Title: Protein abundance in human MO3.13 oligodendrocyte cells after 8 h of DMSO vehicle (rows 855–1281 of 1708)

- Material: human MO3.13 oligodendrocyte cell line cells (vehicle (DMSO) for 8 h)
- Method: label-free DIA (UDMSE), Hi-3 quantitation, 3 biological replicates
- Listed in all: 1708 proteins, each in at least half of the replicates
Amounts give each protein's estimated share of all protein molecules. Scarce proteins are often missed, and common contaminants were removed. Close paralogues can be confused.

- Fumarate hydratase, mitochondrial (FH) [0.02%]
- ATP-dependent RNA helicase DDX42 (DDX42) [0.02%]
- Large ribosomal subunit protein uL1m (MRPL1) [0.02%]
- Histone H1.1 (H1-1) [0.02%]
- Prolyl 4-hydroxylase subunit alpha-1 (P4HA1) [0.02%]
- Pre-mRNA-processing factor 40 homolog A (PRPF40A) [0.02%]
- Large ribosomal subunit protein uL11m (MRPL11) [0.02%]
- Peptidyl-prolyl cis-trans isomerase FKBP8 (FKBP8) [0.02%]
- ADP-ribosylation factor-like protein 1 (ARL1) [0.02%]
- Proteasome subunit beta type-3 (PSMB3) [0.02%]
- C-1-tetrahydrofolate synthase, cytoplasmic (MTHFD1) [0.02%]
- Tubulin beta 8B (TUBB8B) [0.02%]
- Eukaryotic translation initiation factor 6 (EIF6) [0.02%]
- E3 ubiquitin-protein ligase RNF133 (RNF133) [0.02%]
- ATP synthase F(0) complex subunit f, mitochondrial (ATP5MF) [0.02%]
- Cleavage and polyadenylation specificity factor subunit 2 (CPSF2) [0.019%]
- NADPH--cytochrome P450 reductase (POR) [0.019%]
- Proteasome subunit alpha type-4 (PSMA4) [0.019%]
- Eukaryotic translation initiation factor 3 subunit I (EIF3I) [0.019%]
- Cleavage stimulation factor subunit 2 (CSTF2) [0.019%]
- Signal peptidase complex subunit 2 (SPCS2) [0.019%]
- RNA transcription, translation and transport factor protein (RTRAF) [0.019%]
- Importin subunit alpha-4 (KPNA3) [0.019%]
- Splicing factor 3A subunit 2 (SF3A2) [0.019%]
- Nicotinate-nucleotide pyrophosphorylase [carboxylating] (QPRT) [0.019%]
- Protein arginine N-methyltransferase 1 (PRMT1) [0.019%]
- Proteasome subunit beta type-7 (PSMB7) [0.019%]
- Glutathione reductase, mitochondrial (GSR) [0.019%]
- ADP-ribosylation factor 4 (ARF4) [0.019%]
- Vitamin K epoxide reductase complex subunit 1 (VKORC1) [0.019%]
- von Willebrand factor A domain-containing protein 3B (VWA3B) [0.019%]
- F-box/LRR-repeat protein 18 (FBXL18) [0.019%]
- DNA-directed RNA polymerases I and III subunit RPAC1 (POLR1C) [0.019%]
- Ribosome biogenesis regulatory protein homolog (RRS1) [0.019%]
- Eukaryotic translation initiation factor 3 subunit D (EIF3D) [0.019%]
- Endothelial differentiation-related factor 1 (EDF1) [0.019%]
- Transcriptional repressor p66-alpha (GATAD2A) [0.019%]
- H/ACA ribonucleoprotein complex subunit 3 (NOP10) [0.019%]
- Nucleolar complex protein 3 homolog (NOC3L) [0.019%]
- Exosome complex component RRP42 (EXOSC7) [0.018%]
- Polymerase delta-interacting protein 3 (POLDIP3) [0.018%]
- Proteasome subunit beta type-6 (PSMB6) [0.018%]
- 26S proteasome non-ATPase regulatory subunit 11 (PSMD11) [0.018%]
- Polynucleotide 5'-hydroxyl-kinase NOL9 (NOL9) [0.018%]
- Putative RNA-binding protein Luc7-like 1 (LUC7L) [0.018%]
- Tumor necrosis factor receptor superfamily member 16 (NGFR) [0.018%]
- Calcium/calmodulin-dependent protein kinase type II subunit alpha (CAMK2A) [0.018%]
- Lipase member I (LIPI) [0.018%]
- Ras-related protein Rab-39B (RAB39B) [0.018%]
- Cytochrome c1, heme protein, mitochondrial (CYC1) [0.018%]
- Centromere protein V (CENPV) [0.018%]
- Radixin (RDX) [0.018%]
- General transcription factor 3C polypeptide 4 (GTF3C4) [0.018%]
- Sorcin (SRI) [0.018%]
- Tubulin beta-4B chain (TUBB4B) [0.018%]
- Alpha-centractin (ACTR1A) [0.018%]
- Splicing factor 3B subunit 4 (SF3B4) [0.018%]
- Thioredoxin domain-containing protein 17 (TXNDC17) [0.018%]
- Cleavage stimulation factor subunit 2 tau variant (CSTF2T) [0.017%]
- Ras suppressor protein 1 (RSU1) [0.017%]
- Guanine nucleotide-binding protein G(o) subunit alpha (GNAO1) [0.017%]
- Replication protein A 14 kDa subunit (RPA3) [0.017%]
- Guanine nucleotide-binding protein G(olf) subunit alpha (GNAL) [0.017%]
- Pyrroline-5-carboxylate reductase 1, mitochondrial (PYCR1) [0.017%]
- Putative heat shock protein HSP 90-beta 2 (HSP90AB2P) [0.017%]
- Heterogeneous nuclear ribonucleoprotein L-like (HNRNPLL) [0.017%]
- ATP-dependent RNA helicase DDX54 (DDX54) [0.017%]
- Ribosome biogenesis protein BMS1 homolog (BMS1) [0.017%]
- Histone-lysine N-methyltransferase EZH2 (EZH2) [0.017%]
- RNA demethylase ALKBH5 (ALKBH5) [0.017%]
- Adenosine 5'-monophosphoramidase HINT1 (HINT1) [0.017%]
- Nuclear pore complex protein Nup85 (NUP85) [0.017%]
- Protein phosphatase 1 regulatory subunit 14B (PPP1R14B) [0.017%]
- Ribonucleoprotein PTB-binding 1 (RAVER1) [0.017%]
- Deoxynucleotidyltransferase terminal-interacting protein 2 (DNTTIP2) [0.017%]
- Tropomyosin alpha-3 chain (TPM3) [0.017%]
- Cytochrome c oxidase subunit 5A, mitochondrial (COX5A) [0.017%]
- ATP-dependent RNA helicase DHX30 (DHX30) [0.017%]
- 26S proteasome regulatory subunit 7 (PSMC2) [0.017%]
- Acetyl-CoA acetyltransferase, cytosolic (ACAT2) [0.016%]
- Pre-mRNA-splicing factor RBM22 (RBM22) [0.016%]
- Apoptosis regulator BAX (BAX) [0.016%]
- Phosphoribosylformylglycinamidine synthase (PFAS) [0.016%]
- Guanine nucleotide-binding protein G(i) subunit alpha-2 (GNAI2) [0.016%]
- AP-2 complex subunit alpha-2 (AP2A2) [0.016%]
- Translocation protein SEC63 homolog (SEC63) [0.016%]
- 26S proteasome non-ATPase regulatory subunit 14 (PSMD14) [0.016%]
- Programmed cell death 6-interacting protein (PDCD6IP) [0.016%]
- Myeloid-derived growth factor (MYDGF) [0.016%, seen in 2 of 3]
- Ras-related protein Rab-4B (RAB4B) [0.016%]
- Aspartate--tRNA ligase, mitochondrial (DARS2) [0.016%]
- Dihydrolipoyllysine-residue acetyltransferase component of pyruvate dehydrogenase complex, mitochondrial (DLAT) [0.016%]
- Protein O-glucosyltransferase 3 (POGLUT3) [0.016%]
- Methionine--tRNA ligase, cytoplasmic (MARS1) [0.016%]
- Superoxide dismutase [Cu-Zn] (SOD1) [0.016%]
- ATP synthase peripheral stalk subunit b, mitochondrial (ATP5PB) [0.016%]
- Sister chromatid cohesion protein PDS5 homolog A (PDS5A) [0.016%]
- Tubulin beta-3 chain (TUBB3) [0.016%]
- Ribosomal protein S6 kinase alpha-1 (RPS6KA1) [0.016%]
- Survival of motor neuron-related-splicing factor 30 (SMNDC1) [0.016%]
- U6 snRNA-associated Sm-like protein LSm3 (LSM3) [0.016%]
- Copine-1 (CPNE1) [0.016%]
- PH-interacting protein (PHIP) [0.016%]
- Non-selective voltage-gated ion channel VDAC3 (VDAC3) [0.015%]
- Erlin-1 (ERLIN1) [0.015%]
- Integrator complex subunit 9 (INTS9) [0.015%]
- DNA topoisomerase I, mitochondrial (TOP1MT) [0.015%]
- ATPase family AAA domain-containing protein 3A (ATAD3A) [0.015%]
- Splicing factor U2AF 35 kDa subunit (U2AF1) [0.015%]
- ATP-binding cassette sub-family E member 1 (ABCE1) [0.015%]
- Peptidyl-tRNA hydrolase 2, mitochondrial (PTRH2) [0.015%]
- NEDD8-conjugating enzyme Ubc12 (UBE2M) [0.015%]
- Thymidylate synthase (TYMS) [0.015%]
- NADH dehydrogenase [ubiquinone] 1 alpha subcomplex subunit 5 (NDUFA5) [0.015%]
- Nuclear pore complex protein Nup160 (NUP160) [0.015%]
- Golgin subfamily A member 1 (GOLGA1) [0.015%]
- Eukaryotic translation initiation factor 2 subunit 1 (EIF2S1) [0.015%]
- Tyrosine--tRNA ligase, cytoplasmic (YARS1) [0.015%]
- Histone H2A type 2-B (H2AC21) [0.015%]
- NADH dehydrogenase [ubiquinone] iron-sulfur protein 3, mitochondrial (NDUFS3) [0.015%]
- Leucine-rich repeat and WD repeat-containing protein 1 (LRWD1) [0.015%]
- Fructose-bisphosphate aldolase C (ALDOC) [0.015%]
- WW domain-binding protein 11 (WBP11) [0.015%]
- RNA-binding protein 42 (RBM42) [0.015%]
- APC membrane recruitment protein 3 (AMER3) [0.015%]
- WD repeat-containing protein 46 (WDR46) [0.015%]
- Basigin (BSG) [0.015%]
- Double-stranded RNA-binding protein Staufen homolog 1 (STAU1) [0.015%]
- NADH dehydrogenase [ubiquinone] flavoprotein 1, mitochondrial (NDUFV1) [0.015%]
- Insulin-like growth factor 2 mRNA-binding protein 2 (IGF2BP2) [0.015%]
- Developmentally-regulated GTP-binding protein 1 (DRG1) [0.015%]
- RNA-binding protein 34 (RBM34) [0.015%]
- Succinate dehydrogenase [ubiquinone] flavoprotein subunit, mitochondrial (SDHA) [0.015%]
- Nuclear migration protein nudC (NUDC) [0.015%]
- Myc-associated zinc finger protein (MAZ) [0.015%]
- Prolyl 4-hydroxylase subunit alpha-2 (P4HA2) [0.015%]
- Protein Red (IK) [0.015%]
- Ras-related protein Rab-39A (RAB39A) [0.014%]
- Exosome complex exonuclease RRP44 (DIS3) [0.014%]
- Chromodomain-helicase-DNA-binding protein 3 (CHD3) [0.014%]
- Ras-related protein Rab-11B (RAB11B/RAB11A) [0.014%]
- Beta-enolase (ENO3) [0.014%]
- Anaphase-promoting complex subunit CDC26 (CDC26) [0.014%]
- Selenide, water dikinase 1 (SEPHS1) [0.014%]
- Borealin (CDCA8) [0.014%]
- ATP-dependent RNA helicase DDX39A (DDX39A) [0.014%]
- Replication factor C subunit 3 (RFC3) [0.014%]
- ADP/ATP translocase 1 (SLC25A4) [0.014%]
- Coronin-1B (CORO1B) [0.014%]
- Mesoderm-specific transcript homolog protein (MEST) [0.014%]
- Nucleolar protein 16 (NOP16) [0.014%]
- Regulation of nuclear pre-mRNA domain-containing protein 1B (RPRD1B) [0.014%]
- Acetyl-CoA acetyltransferase, mitochondrial (ACAT1) [0.014%]
- Trifunctional enzyme subunit alpha, mitochondrial (HADHA) [0.014%]
- 6-phosphogluconate dehydrogenase, decarboxylating (PGD) [0.014%]
- Periodic tryptophan protein 2 homolog (PWP2) [0.014%]
- Histone-binding protein RBBP7 (RBBP7) [0.014%]
- Double-strand-break repair protein rad21 homolog (RAD21/RAD21L1) [0.014%]
- Inactive phospholipase C-like protein 1 (PLCL1) [0.014%]
- Myristoylated alanine-rich C-kinase substrate (MARCKS) [0.014%]
- Exosome complex component RRP40 (EXOSC3) [0.014%]
- Cytochrome b-c1 complex subunit 6, mitochondrial (UQCRH) [0.014%]
- Malignant T-cell-amplified sequence 1 (MCTS1) [0.014%]
- Glucose-6-phosphate isomerase (GPI) [0.014%]
- NAD-dependent protein deacetylase sirtuin-3, mitochondrial (SIRT3) [0.014%]
- Protein mago nashi homolog 2 (MAGOHB/MAGOH) [0.013%]
- Eukaryotic translation initiation factor 3 subunit F (EIF3F) [0.013%]
- Acylglycerol kinase, mitochondrial (AGK) [0.013%]
- Tumor protein D54 (TPD52L2) [0.013%]
- Surfeit locus protein 6 (SURF6) [0.013%]
- NADPH:adrenodoxin oxidoreductase, mitochondrial (FDXR) [0.013%]
- Cell division cycle and apoptosis regulator protein 1 (CCAR1) [0.013%]
- Catechol O-methyltransferase (COMT) [0.013%]
- Vesicular integral-membrane protein VIP36 (LMAN2) [0.013%]
- Exosome complex component RRP45 (EXOSC9) [0.013%]
- Replication factor C subunit 1 (RFC1) [0.013%]
- Src substrate cortactin (CTTN) [0.013%]
- Transcription factor A, mitochondrial (TFAM) [0.013%]
- Phosphoglycerate mutase 2 (PGAM2) [0.013%]
- U3 small nucleolar ribonucleoprotein protein MPP10 (MPHOSPH10) [0.013%]
- Tubulin beta-6 chain (TUBB6) [0.013%]
- Probable ATP-dependent RNA helicase DDX6 (DDX6) [0.013%]
- Polyamine-modulated factor 1-binding protein 1 (PMFBP1) [0.013%]
- Serine/threonine-protein phosphatase PP1-beta catalytic subunit (PPP1CB) [0.013%]
- Serine-threonine kinase receptor-associated protein (STRAP) [0.013%]
- Zyxin (ZYX) [0.013%]
- Ubiquitin-conjugating enzyme E2 D3 (UBE2D3/UBE2D2) [0.013%]
- NADH dehydrogenase [ubiquinone] 1 alpha subcomplex subunit 9, mitochondrial (NDUFA9) [0.013%]
- Bromodomain-containing protein 4 (BRD4) [0.013%]
- Eukaryotic translation initiation factor 3 subunit E (EIF3E) [0.013%]
- Isocitrate dehydrogenase [NADP], mitochondrial (IDH2) [0.013%]
- Outer mitochondrial transmembrane helix translocase (ATAD1) [0.013%]
- RNA-binding protein 26 (RBM26) [0.013%]
- Phenylalanine--tRNA ligase beta subunit (FARSB) [0.012%]
- D-dopachrome decarboxylase (DDT/DDTL) [0.012%]
- Heterogeneous nuclear ribonucleoprotein F (HNRNPF) [0.012%]
- Eukaryotic translation initiation factor 3 subunit H (EIF3H) [0.012%]
- CD44 antigen (CD44) [0.012%]
- Plakophilin-2 (PKP2) [0.012%]
- Sclerostin (SOST) [0.012%]
- Chromobox protein homolog 1 (CBX1) [0.012%]
- Serine hydroxymethyltransferase, cytosolic (SHMT1) [0.012%]
- Large ribosomal subunit protein mL44 (MRPL44) [0.012%]
- ATP synthase F(1) complex subunit gamma, mitochondrial (ATP5F1C) [0.012%]
- Coatomer subunit epsilon (COPE) [0.012%]
- Stomatin-like protein 2, mitochondrial (STOML2) [0.012%]
- S-formylglutathione hydrolase (ESD) [0.012%]
- Myosin-11 (MYH11/PFDN1) [0.012%]
- Guanine nucleotide-binding protein G(I)/G(S)/G(O) subunit gamma-12 (GNG12) [0.012%]
- Eukaryotic translation initiation factor 3 subunit K (EIF3K) [0.012%]
- Kinesin-1 heavy chain (KIF5B) [0.012%]
- Eukaryotic translation initiation factor 5A-2 (EIF5A2) [0.012%]
- Far upstream element-binding protein 3 (FUBP3) [0.012%]
- Eukaryotic translation initiation factor 5 (EIF5) [0.012%]
- Cytoplasmic dynein 1 intermediate chain 2 (DYNC1I2) [0.012%]
- Myosin-3 (MYH3) [0.012%]
- PDZ domain-containing protein GIPC1 (GIPC1) [0.012%]
- Copine-7 (CPNE7) [0.012%]
- Histone H1.5 (H1-5) [0.012%]
- Proteasome subunit alpha type-1 (PSMA1) [0.012%]
- Large ribosomal subunit protein uL15m (MRPL15) [0.012%]
- Methionine aminopeptidase 2 (METAP2) [0.012%]
- BTB/POZ domain-containing protein KCTD14 (KCTD14) [0.012%]
- 26S proteasome regulatory subunit 6A (PSMC3) [0.012%]
- Coilin (COIL) [0.012%]
- Probable RNA-binding protein 19 (RBM19) [0.012%]
- Guanine nucleotide-binding protein G(t) subunit alpha-1 (GNAT1) [0.012%]
- Ras-related protein Rab-1A (RAB1A) [0.012%]
- Single-stranded DNA-binding protein, mitochondrial (SSBP1) [0.012%]
- Bystin (BYSL) [0.012%]
- Alpha-actinin-3 (ACTN3) [0.012%]
- Succinate--CoA ligase [ADP-forming] subunit beta, mitochondrial (SUCLA2) [0.012%]
- AP-2 complex subunit alpha-1 (AP2A1) [0.011%]
- NADH-ubiquinone oxidoreductase 75 kDa subunit, mitochondrial (NDUFS1) [0.011%]
- Serine--tRNA ligase, cytoplasmic (SARS1) [0.011%]
- Importin-5 (IPO5) [0.011%]
- Zinc finger CCCH domain-containing protein 14 (ZC3H14) [0.011%]
- NADH dehydrogenase [ubiquinone] flavoprotein 2, mitochondrial (NDUFV2) [0.011%]
- Apoptosis-inducing factor 1, mitochondrial (AIFM1) [0.011%]
- Extended synaptotagmin-1 (ESYT1) [0.011%]
- ATP synthase F(0) complex subunit j, mitochondrial (ATP5MJ) [0.011%]
- Eukaryotic translation initiation factor 5B (EIF5B) [0.011%]
- Pre-mRNA-splicing factor SPF27 (BCAS2) [0.011%]
- Cyclin-dependent kinase 18 (CDK18) [0.011%]
- Polyglutamine-binding protein 1 (PQBP1) [0.011%]
- Palmitoyl-protein thioesterase ABHD10, mitochondrial (ABHD10) [0.011%]
- Heat shock 70 kDa protein 4L (HSPA4L) [0.011%]
- Ras-related protein Rap-1b (RAP1B/RAP1BL) [0.011%]
- Serine/threonine-protein phosphatase 1 regulatory subunit 10 (PPP1R10) [0.011%]
- Laminin subunit beta-1 (LAMB1) [0.011%]
- Heat shock-related 70 kDa protein 2 (HSPA2) [0.011%]
- Transaldolase (TALDO1) [0.011%]
- ATP-dependent RNA helicase DDX19A (DDX19A) [0.011%]
- U4/U6 small nuclear ribonucleoprotein Prp3 (PRPF3) [0.011%]
- CDGSH iron-sulfur domain-containing protein 2 (CISD2) [0.011%]
- Obg-like ATPase 1 (OLA1) [0.011%]
- Bromodomain-containing protein 3 (BRD3) [0.011%]
- Ubiquitin-conjugating enzyme E2 S (UBE2S) [0.011%]
- Myotrophin (MTPN) [0.011%]
- TP53-binding protein 1 (TP53BP1) [0.011%]
- Ras-related protein Rab-14 (RAB14/RAB33B) [0.01%]
- SNW domain-containing protein 1 (SNW1) [0.01%]
- Target of EGR1 protein 1 (TOE1) [0.01%]
- Pyroglutamylated RF-amide peptide receptor (QRFPR) [0.01%]
- Transient receptor potential cation channel subfamily V member 5 (TRPV5) [0.01%]
- Chromosome-associated kinesin KIF4A (KIF4A) [0.01%]
- Arginine--tRNA ligase, cytoplasmic (RARS1) [0.01%]
- S-adenosylmethionine synthase isoform type-2 (MAT2A) [0.01%]
- DnaJ homolog subfamily C member 8 (DNAJC8) [0.01%]
- Replication factor C subunit 2 (RFC2) [0.01%]
- Zinc finger protein 35 (ZNF35) [0.01%]
- Protein BUD31 homolog (BUD31) [0.01%]
- HLA class I histocompatibility antigen, alpha chain E (HLA-E) [0.01%]
- Small ribosomal subunit protein uS17m (MRPS17) [0.01%]
- Dolichol-phosphate mannosyltransferase subunit 1 (DPM1) [0.01%]
- Microtubule-associated protein RP/EB family member 1 (MAPRE1) [0.01%]
- Large proline-rich protein BAG6 (BAG6) [0.01%]
- Large ribosomal subunit protein uL29 (RPL35) [0.01%]
- Enoyl-CoA delta isomerase 1, mitochondrial (ECI1) [0.01%]
- Zinc finger CCCH-type antiviral protein 1 (ZC3HAV1) [0.01%]
- Probable ATP-dependent RNA helicase DDX56 (DDX56) [0.0099%]
- Sorting and assembly machinery component 50 homolog (SAMM50) [0.0099%]
- RNA binding protein fox-1 homolog 2 (RBFOX2) [0.0099%]
- Sodium/potassium-transporting ATPase subunit beta-3 (ATP1B3) [0.0098%]
- Serine/threonine-protein phosphatase PP1-gamma catalytic subunit (PPP1CC) [0.0098%]
- Phosphatidylethanolamine-binding protein 1 (PEBP1) [0.0097%]
- Calcium-regulated heat-stable protein 1 (CARHSP1) [0.0097%]
- Sentrin-specific protease 3 (SENP3) [0.0096%]
- CAAX prenyl protease 1 homolog (ZMPSTE24) [0.0096%]
- Creatine kinase B-type (CKB) [0.0096%]
- Beta-soluble NSF attachment protein (NAPB) [0.0095%]
- Signal peptidase complex subunit 1 (SPCS1) [0.0095%]
- DnaJ homolog subfamily A member 3, mitochondrial (DNAJA3) [0.0095%]
- Protein MAK16 homolog (MAK16) [0.0095%]
- ER membrane protein complex subunit 3 (EMC3) [0.0094%]
- ADP-ribosylation factor-like protein 2 (ARL2) [0.0094%]
- GrpE protein homolog 1, mitochondrial (GRPEL1) [0.0094%]
- Clathrin interactor 1 (CLINT1) [0.0094%]
- Ras-related protein Rab-8A (RAB8A/RAB8B) [0.0094%]
- Importin subunit alpha-3 (KPNA4) [0.0093%]
- Beta-catenin-like protein 1 (CTNNBL1) [0.0093%]
- Putative cTAGE family member 3 (CTAGE3P) [0.0091%]
- Signal recognition particle subunit SRP68 (SRP68) [0.0091%]
- Peroxiredoxin-like 2A (PRXL2A) [0.009%]
- Leucine--tRNA ligase, cytoplasmic (LARS1) [0.009%]
- Glutaminase kidney isoform, mitochondrial (GLS) [0.009%]
- SPATS2-like protein (SPATS2L) [0.0089%]
- Probable helicase senataxin (SETX/ASB7) [0.0089%]
- GPI-anchor transamidase (PIGK) [0.0089%]
- Fermitin family homolog 2 (FERMT2) [0.0089%]
- Deoxynucleotidyltransferase terminal-interacting protein 1 (DNTTIP1) [0.0089%]
- ATP-dependent RNA helicase DDX3X (DDX3X) [0.0089%]
- Very-long-chain (3R)-3-hydroxyacyl-CoA dehydratase 3 (HACD3) [0.0088%]
- Ras-related GTP-binding protein B (RRAGB/RRAGA) [0.0087%]
- Cyclin-dependent kinase 2-associated protein 1 (CDK2AP1) [0.0087%]
- Malate dehydrogenase, cytoplasmic (MDH1) [0.0087%]
- Secernin-1 (SCRN1) [0.0087%]
- F-actin-capping protein subunit beta (CAPZB) [0.0086%]
- Eukaryotic translation initiation factor 2A (EIF2A) [0.0086%]
- Adenylate kinase 2, mitochondrial (AK2) [0.0086%]
- Negative elongation factor E (NELFE) [0.0086%]
- Protein tweety homolog 3 (TTYH3) [0.0084%]
- AP-2 complex subunit mu (AP2M1) [0.0084%]
- Septin-8 (SEPTIN8) [0.0084%]
- Lysine-rich nucleolar protein 1 (KNOP1) [0.0084%]
- WD repeat-containing protein 5 (WDR5) [0.0083%]
- PDZ and LIM domain protein 5 (PDLIM5) [0.0083%]
- Reticulocalbin-2 (RCN2) [0.0083%]
- KH domain-containing, RNA-binding, signal transduction-associated protein 2 (KHDRBS2) [0.0083%]
- Cytochrome b-c1 complex subunit Rieske, mitochondrial (UQCRFS1) [0.0083%]
- Activator of 90 kDa heat shock protein ATPase homolog 1 (AHSA1) [0.0082%]
- Vesicle-fusing ATPase (NSF) [0.0082%]
- Ribosome production factor 2 homolog (RPF2) [0.0082%]
- Talin-1 (TLN1) [0.0082%]
- Ras-related protein Rab-6A (RAB6A) [0.0081%]
- Mitochondrial carrier homolog 2 (MTCH2) [0.0081%]
- Signal recognition particle receptor subunit beta (SRPRB) [0.0081%]
- RanBP2-like and GRIP domain-containing protein 3 (RGPD3) [0.0081%]
- Cystathionine beta-synthase (CBS) [0.0081%]
- Protein cholesin (CHLSN) [0.008%]
- Cytochrome b-c1 complex subunit 2, mitochondrial (UQCRC2) [0.008%]
- D-3-phosphoglycerate dehydrogenase (PHGDH) [0.0079%]
- Programmed cell death protein 5 (PDCD5) [0.0079%]
- Asparagine synthetase [glutamine-hydrolyzing] (ASNS) [0.0079%]
- Beta-actin-like protein 2 (ACTBL2) [0.0079%]
- Calcium/calmodulin-dependent protein kinase type II subunit delta (CAMK2D) [0.0079%]
- WD repeat-containing protein 43 (WDR43) [0.0079%]
- Ubiquilin-4 (UBQLN4) [0.0078%]
- Cyclin-dependent kinase 20 (CDK20) [0.0077%]
- Eukaryotic peptide chain release factor GTP-binding subunit ERF3A (GSPT1/GSPT2) [0.0077%]
- Reticulophagy regulator 1 (RETREG1) [0.0077%]
- Nucleolar complex protein 4 homolog (NOC4L) [0.0077%]
- M-phase phosphoprotein 8 (MPHOSPH8) [0.0077%]
- Aspartyl/asparaginyl beta-hydroxylase (ASPH) [0.0077%]
- Pumilio homolog 3 (PUM3) [0.0077%]
- Sideroflexin-3 (SFXN3) [0.0077%]
- Filamin-B (FLNB) [0.0077%]
- Protein canopy homolog 2 (CNPY2) [0.0077%]
- Transformer-2 protein homolog alpha (TRA2A) [0.0076%]
- Nuclear pore complex protein Nup88 (NUP88) [0.0076%]
- Ribosomal biogenesis protein LAS1L (LAS1L) [0.0076%]
- Ataxin-2-like protein (ATXN2L) [0.0076%]
- Cysteine-rich protein 2 (CRIP2) [0.0076%]
- mRNA export factor RAE1 (RAE1) [0.0075%]
- Aldehyde dehydrogenase X, mitochondrial (ALDH1B1) [0.0074%]
- Beta-crystallin B3 (CRYBB3) [0.0074%]
- Tubulin alpha-3E chain (TUBA3E) [0.0074%]
- Cyclin-dependent kinase 15 (CDK15) [0.0073%]
- Tubulin beta-4A chain (TUBB4A) [0.0073%]
- Small nuclear ribonucleoprotein F (SNRPF) [0.0073%]
- Mitochondrial 2-oxoglutarate/malate carrier protein (SLC25A11) [0.0073%]
- Tropomyosin alpha-4 chain (TPM4) [0.0073%]
- Ras-related protein Rab-21 (RAB21) [0.0072%]
- Electron transfer flavoprotein subunit beta (ETFB) [0.0071%]
- Ribonuclease inhibitor (RNH1) [0.0071%]
- Cleavage and polyadenylation specificity factor subunit 7 (CPSF7) [0.0071%]
- Transgelin-2 (TAGLN2) [0.0071%]
- Inorganic pyrophosphatase (PPA1) [0.007%]
- Protein LLP homolog (LLPH) [0.007%]
- DNA repair protein XRCC1 (XRCC1) [0.007%]
- Nuclear cap-binding protein subunit 1 (NCBP1) [0.0069%]
- Cartilage-associated protein (CRTAP) [0.0069%]
- Uncharacterized protein CXorf49 (CXorf49) [0.0069%]
- Probable glutathione peroxidase 8 (GPX8) [0.0069%]
- Homeobox protein Hox-A13 (HOXA13) [0.0069%]
- Actin-related protein 2/3 complex subunit 4 (ARPC4) [0.0069%]
- Cysteine and glycine-rich protein 1 (CSRP1) [0.0068%]
- BAR/IMD domain-containing adapter protein 2 (BAIAP2) [0.0068%]
- Homeobox protein Hox-D13 (HOXD13) [0.0068%]
- BTB/POZ domain-containing protein KCTD12 (KCTD12) [0.0068%]
- Branched-chain-amino-acid aminotransferase, cytosolic (BCAT1) [0.0068%]
- RNA binding protein fox-1 homolog 1 (RBFOX1) [0.0068%]
- Mediator of RNA polymerase II transcription subunit 4 (MED4) [0.0067%]
- Mitochondrial import inner membrane translocase subunit Tim13 (TIMM13) [0.0067%]
- Acyl carrier protein, mitochondrial (NDUFAB1) [0.0067%]
- Ras-related protein Rab-30 (RAB30) [0.0066%]
- Remodeling and spacing factor 1 (RSF1) [0.0066%]
- Glycine amidinotransferase, mitochondrial (GATM) [0.0066%]
- Parafibromin (CDC73) [0.0066%]
- Poly(A) polymerase alpha (PAPOLA) [0.0066%]
- Structural maintenance of chromosomes protein 4 (SMC4) [0.0066%]
- Large ribosomal subunit protein eL38 (RPL38) [0.0066%]
- Plastin-3 (PLS3) [0.0066%]
- Guanine nucleotide-binding protein subunit alpha-13 (GNA13) [0.0066%]
- Peptidyl-prolyl cis-trans isomerase-like 1 (PPIL1) [0.0066%]
- Tubulin beta-1 chain (TUBB1) [0.0065%]
- Protein O-glucosyltransferase 1 (POGLUT1) [0.0065%]
- AT-rich interactive domain-containing protein 1A (ARID1A) [0.0065%]
- Histone H1t (H1-6) [0.0065%]
- RNA-binding protein FXR1 (FXR1) [0.0065%]
- Nuclear pore complex protein Nup214 (NUP214) [0.0064%]
- Ubiquitin recognition factor in ER-associated degradation protein 1 (UFD1) [0.0064%]
- NADH dehydrogenase [ubiquinone] 1 beta subcomplex subunit 4 (NDUFB4) [0.0064%]
- Programmed cell death protein 6 (PDCD6) [0.0064%]
- Medium-chain specific acyl-CoA dehydrogenase, mitochondrial (ACADM) [0.0064%]
- Methionine aminopeptidase 1 (METAP1) [0.0064%]
- Importin subunit alpha-8 (KPNA7) [0.0064%]
- Prefoldin subunit 3 (VBP1) [0.0064%]
- RNA-binding protein 15 (RBM15) [0.0064%]
- Glycerol-3-phosphate dehydrogenase, mitochondrial (GPD2) [0.0064%]
- ATPase family AAA domain-containing protein 2 (ATAD2) [0.0063%]
- DNA-directed RNA polymerase I subunit RPA2 (POLR1B) [0.0063%]
- Telomeric repeat-binding factor 2 (TERF2) [0.0063%]
- G antigen 7 (GAGE7/GAGE12F/GAGE12G/…) [0.0063%]
- Replication factor C subunit 4 (RFC4) [0.0062%]
- Junctional sarcoplasmic reticulum protein 1 (JSRP1) [0.0062%]
- Phenylalanine--tRNA ligase alpha subunit (FARSA) [0.0062%]